Inosose dehydratase (iolE), Klebsiella pneumoniae

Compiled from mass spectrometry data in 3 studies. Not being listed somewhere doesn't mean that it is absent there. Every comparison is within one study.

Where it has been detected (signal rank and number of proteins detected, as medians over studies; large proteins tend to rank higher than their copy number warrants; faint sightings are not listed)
cultured cells; rank 450 of 1700 (3 studies, 350 to 540)

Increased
human serum vs RPMI 1640 medium (2 h) — Klebsiella pneumoniae strain 03-311-0071 bacterial cultures — 2.9× (n=6)
human serum vs RPMI 1640 medium (2 h) — Klebsiella pneumoniae strain AJ055 bacterial cultures — 6.3× (n=6)
PaDBS1R1 (5.8 µmol/L) vs untreated, in sensitive strain — PaDBS1R1-sensitive Klebsiella pneumoniae grown in LB medium — 2.2× (n=3)

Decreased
resistant vs sensitive strain, both grown with 5.8 µmol/L PaDBS1R1 — PaDBS1R1-resistant Klebsiella pneumoniae grown in LB medium vs PaDBS1R1-sensitive Klebsiella pneumoniae grown in LB medium — 3.2× (n=3)